Title: Arabidopsis thaliana At5g01800 (Pulmonary surfactant-associated protein B) [AT5G01800]

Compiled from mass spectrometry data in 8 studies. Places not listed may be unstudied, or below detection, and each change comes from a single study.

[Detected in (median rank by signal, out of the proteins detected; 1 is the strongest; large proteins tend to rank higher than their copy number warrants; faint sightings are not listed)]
  root [no. 1900 of 7600 (3 studies, 1300 to 4200)]
  seed [no. 4300 of 7800 (1 study)]
  seedling [no. 3900 of 6100 (3 studies, 2700 to 4000)]

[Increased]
  Arabidopsis thaliana Col-0 plants; nitrogen starvation vs control with nitrogen: 1.9-fold (n=4)
  Arabidopsis thaliana plants; nitrogen starvation vs control with nitrogen, in atg5 knockout: quantified only in atg5 N starvation (n=4)
  Arabidopsis thaliana plants; nitrogen starvation vs control with nitrogen, in atg7 knockout: 2.1-fold (n=4)
  Arabidopsis thaliana plants; nitrogen starvation vs control with nitrogen, in atg8 nine-gene mutant: 2.1-fold (n=4)

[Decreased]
  Arabidopsis thaliana Col-0 plants; carbon starvation vs control with carbon: 1.8-fold (n=4)
  Arabidopsis thaliana plants; carbon starvation vs control with carbon, in atg5 knockout: 1.9-fold (n=4)
  Arabidopsis thaliana plants; carbon starvation vs control with carbon, in atg7 knockout: 2-fold (n=4)